Title: Mus musculus Gbp6 (Guanylate-binding protein 6)

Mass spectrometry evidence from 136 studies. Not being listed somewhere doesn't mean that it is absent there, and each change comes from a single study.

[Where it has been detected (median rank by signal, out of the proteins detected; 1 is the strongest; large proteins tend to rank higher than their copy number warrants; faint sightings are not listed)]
- ear dermis: rank 110 of 2000 (1 study)
- lymph node T cells: rank 680 of 7000 (1 study)
- activated splenocytes: rank 770 of 5000 (1 study)
- γδT17 cells: rank 960 of 6100 (1 study)
- spinal cord macrophages: rank 1500 of 8400 (1 study)
- naive CD8+ T cells: rank 1200 of 4700 (2 studies, 1000 to 1400)
- liver sinusoidal endothelial cells: rank 1400 of 6500 (1 study)
- CD4+ T cells: rank 1500 of 7100 (7 studies, 820 to 4600)
- cytotoxic T cells: rank 1500 of 6600 (5 studies, 520 to 1800)
- tibialis anterior muscle: rank 520 of 820 (1 study)
- marginal zone B cells: rank 1300 of 4900 (1 study)
- splenic marginal zone B cells: rank 1300 of 4900 (1 study)
- CD8+ T cells: rank 1500 of 6600 (10 studies, middle half 1100 to 1800)
- brain endothelial cells: rank 1700 of 7200 (1 study)
- spleen T cells: rank 1100 of 3300 (1 study)
- skin fibroblasts: rank 1500 of 5400 (1 study)
- T-cell blasts: rank 1400 of 4100 (1 study)
- pericytes: rank 1500 of 5000 (1 study)
- subcutaneous white adipose tissue: rank 1900 of 7100 (2 studies, 540 to 3200)
- T cells: rank 1900 of 6100 (3 studies, 850 to 2100)
- colon: rank 2300 of 8200 (4 studies, 1200 to 2900)
- B cells: rank 2000 of 6000 (1 study)
- heart left ventricle: rank 1900 of 5100 (1 study)
- heart infarct border zone: rank 1500 of 2900 (1 study)
- spleen B cells: rank 2100 of 5900 (2 studies, 2000 to 2200)
- thymus: rank 2500 of 8000 (1 study)
- cardiomyocytes: rank 2200 of 5800 (2 studies, 1100 to 3300)
- cortical cultures: rank 1900 of 4200 (1 study)
- heart: rank 2000 of 4300 (14 studies, middle half 1700 to 2500)
- nucleus pulposus: rank 2100 of 4300 (1 study)
- cortex: rank 2600 of 6700 (1 study)
- cortical cultures (Mus musculus with Human alphaherpesvirus 1): rank 2100 of 4100 (1 study)
- rectus femoris muscle: rank 1700 of 2700 (1 study)
- bone marrow-derived macrophages: rank 2600 of 6400 (4 studies, 1200 to 3000)
- naive CD4+ T cells: rank 1800 of 3100 (1 study)
- Th2 cells: rank 2900 of 7200 (1 study)
- quadriceps muscle: rank 1900 of 3100 (1 study)
- subcutaneous adipose tissue: rank 2700 of 6200 (2 studies, 2400 to 3000)
- cultured microglia: rank 2900 of 7000 (1 study)
- soleus muscle: rank 2400 of 4600 (4 studies, 1300 to 2800)
- visceral adipose tissue: rank 2800 of 6300 (2 studies, 2700 to 2900)
- adipose tissue: rank 2900 of 6500 (1 study)
- spleen: rank 3100 of 7400 (6 studies, 620 to 4600)
- brown adipose tissue: rank 2400 of 4500 (4 studies, 1700 to 3200)
- lung: rank 3200 of 7400 (8 studies, middle half 2300 to 4000)
- activated B cells: rank 3300 of 7800 (2 studies, 3000 to 3500)
- liver endothelial cells: rank 2400 of 4100 (1 study)
- bone marrow inflammatory monocytes: rank 3200 of 6700 (1 study)
- right ventricle: rank 2700 of 4800 (2 studies, 2400 to 3000)
- cortico-hippocampal neurons: rank 2500 of 4000 (1 study)
- liver: rank 3300 of 6400 (19 studies, middle half 2600 to 3800)
- left ventricle: rank 2900 of 4800 (3 studies, 2200 to 3100)
- kidney glomerulus: rank 4000 of 8800 (1 study)
- hippocampus: rank 3700 of 7200 (2 studies, 2000 to 5300)
- thoracic aorta: rank 3800 of 7900 (1 study)
- ovary: rank 3400 of 5900 (1 study)
- gonadal adipose tissue: rank 3600 of 6400 (1 study)
- splenic red pulp macrophages: rank 3700 of 6400 (1 study)
- muscle stem cells: rank 3900 of 6900 (1 study)
- kidney: rank 3800 of 6000 (5 studies, 2400 to 5400)
- cortical neurons: rank 3600 of 5400 (1 study)
- small intestine: rank 4100 of 6900 (1 study)
- brain: rank 4800 of 9400 (3 studies, 2400 to 6200)
- microglia: rank 4300 of 7400 (3 studies, 2900 to 6300)
- peritoneal macrophages: rank 4400 of 6800 (1 study)
- gonadal white adipocytes: rank 5100 of 7600 (1 study)
- intestine: rank 5300 of 8000 (1 study)
- mammary xenograft tumor (Homo sapiens with Mus musculus): rank 5500 of 8100 (1 study)

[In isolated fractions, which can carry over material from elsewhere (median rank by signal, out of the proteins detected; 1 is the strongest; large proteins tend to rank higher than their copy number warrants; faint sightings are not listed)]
- T-cell blasts, exosomes: rank 800 of 3500 (1 study)
- T-cell blasts, T-cell immunological synaptosomes: rank 840 of 3300 (1 study)
- heart left ventricle, soluble fraction: rank 1000 of 3800 (1 study)

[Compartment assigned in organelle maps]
- cytoplasm: liver

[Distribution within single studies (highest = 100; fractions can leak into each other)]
- cultured microglia 100, microglia 35
- liver 100, kidney 60, brain 36
- fractions of 4T1 cells: blebbisomes 100, large extracellular vesicles 49, 2800 g pellet 46, small extracellular vesicles 26

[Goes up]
- Myc knockout vs control — splenic follicular B cells from mice, sorted and activated in culture with anti-IgM and IL-4 for 24 h — 2.5-fold (n=3)
- anti-CD40 + IL-4 (40 h) vs naive — B cells purified from lymph nodes of adult C57BL/6 mice — 1.6-fold (n=3)
- Compound 27 Elovl1 inhibitor (5 days) vs vehicle — cytoplasmic fraction of bone marrow cells from INR leukemic mice co-cultured with bone marrow endothelial cells — 2.4-fold (n=3)
- Compound 27 Elovl1 inhibitor (7 days) vs vehicle — membrane fraction of bone marrow cells from INR leukemic mice co-cultured with bone marrow endothelial cells — 1.6-fold (n=3)
- LPS (24 h) vs untreated, wild type — bone marrow-derived macrophages from mice — 6.7-fold (n=3)
- LPS (48 h) vs untreated, wild type — bone marrow-derived macrophages from mice — 9.7-fold (n=3)
- LPS (10 ng/ml, 24 h) vs untreated — bone marrow-derived macrophages differentiated in vitro with M-CSF from C57BL/6J mice — 3.6-fold (n=4)
- PD184352 (2 uM) vs no inhibitor, both GP33-stimulated for 24 h — CD8 T cells sorted from lymph nodes of P14 TCR-transgenic mice after in vitro peptide stimulation — 1.8-fold (n=3)
- treated vs untreated — distal colon of mice — 7.1-fold (n=8)
- 4 weeks vs 1 week of age — kidney of C57BL/6J mice — quantified only in 4 weeks (n=10)
- liver-specific Uox knockout vs control — kidney of mice with hepatocyte-specific Uox deletion and control mice — 1.6-fold (n=6)
- hepatocyte-specific HyD-LIR-Venus expression (Alb-Cre) vs HyD-LIR flox/flox control without Cre — livers of 5-week-old HyD-LIR flox/flox mice — 3.4-fold
- CDAHFD vs regular chow — liver of mice — 1.5-fold (n=6)
- CGI-58 ASO vs control ASO, both on CDAHFD — liver of mice fed a choline-deficient, L-amino acid-defined, high-fat diet — 1.6-fold (n=6)
- LPS (100 ng/ml, 24 h) vs untrained — macrophages differentiated in culture from mouse Hoxb8 progenitors with M-CSF — 16-fold (n=4)
- poly(I:C) (10 µg/ml, 24 h) vs untrained — macrophages differentiated in culture from mouse Hoxb8 progenitors with M-CSF — 15-fold (n=4)
- treated vs untreated — proximal colon of mice — 4.3-fold (n=8)
- 4 weeks vs 1 week of age — spleen of C57BL/6J mice — 3.8-fold (n=10)
- IL-1β and IL-23 (psoriatic) vs IL-7 alone (homeostatic) — in vitro-expanded IL-17-producing γδ T cells from mouse lymph nodes — 1.7-fold (n=12)

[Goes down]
- activated vs naive — primary B cells from mouse lymph nodes — 2.7-fold (n=3)
- anti-IgM (40 h) vs naive — B cells purified from lymph nodes of adult C57BL/6 mice — 2.9-fold (n=3)
- LPS plus dexamethasone vs LPS alone (24 h) — bone marrow-derived macrophages differentiated in vitro with M-CSF from C57BL/6J mice — 1.7-fold (n=4)
- medium from Atg7 knockout adipocytes vs medium from wild type adipocytes, both on high-fat diet — medium conditioned for 24 h by gonadal white adipose tissue adipocytes from high-fat-diet-fed mice — 2.1-fold (n=4)
- heterozygous Chchd10 mutant knock-in vs wild type — heart tissue of mice — 1.7-fold (n=4)
- Rbm20 P635L knock-in vs wild type — NP-40 soluble fraction of left ventricles of 14-17 week old mice — 1.7-fold (n=6)
- Kdm5b knockout pool vs wild type, both with LPS for 24 h — immortalized adult-derived mouse microglial (IMG) cells — 2.5-fold (n=3)
- treadmill exercise training vs sedentary, both on a high-fat diet — liver of mice — 1.6-fold (n=8)
- 24 h activation with anti-CD3/CD28 vs resting, young mice — naive CD4+ T cells purified from spleens of mice — 4.6-fold (n=3)

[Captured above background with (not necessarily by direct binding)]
- CLOCK pull-down vs IgG control, ZT7 — chromatin immunoprecipitates from formaldehyde-crosslinked liver of C57BL/6N mice — quantified only in CLOCK ZT7 (n=4)

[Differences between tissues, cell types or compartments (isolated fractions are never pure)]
- kidney vs brain — Mus musculus — 1.7-fold higher (n=2)
- kidney vs liver, ZT4 — Mus musculus nuclear extract — 2.7-fold lower (n=3)
- kidney vs liver, ZT7 — Mus musculus nuclear extract — 2.3-fold lower (n=3)
- kidney vs liver, ZT10 — Mus musculus nuclear extract — 2.5-fold lower (n=3)
- liver vs brain — Mus musculus — 2.8-fold higher (n=2)
- pDC vs cDC1 — Mus musculus — 2.8-fold higher (n=4)
- TIS vs parental cell lysate — Mus musculus T-cell blasts — 3-fold higher (n=3)
- exosomes vs parental cell lysate — Mus musculus T-cell blasts — 3.4-fold higher (n=3)
- TIS vs parental cell lysate — Mus musculus T-cell blasts — 2-fold higher (n=3)
- exosomes vs parental cell lysate — Mus musculus T-cell blasts — 1.7-fold higher (n=3)